Title: Trim15, Tripartite motif-containing 15 in Mus musculus

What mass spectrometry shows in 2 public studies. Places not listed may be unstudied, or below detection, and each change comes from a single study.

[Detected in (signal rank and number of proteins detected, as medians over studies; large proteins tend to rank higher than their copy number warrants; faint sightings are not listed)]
• intestine  no. 5500 of 8000 (1 study)

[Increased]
• intestinal epithelial cells isolated from the colon of mice; wild-type Citrobacter rodentium infection vs uninfected: 5× (n=2)
• intestinal epithelial cells isolated from the colon of mice; infection with Citrobacter rodentium lacking Map and EspF vs uninfected: 3.2× (n=2)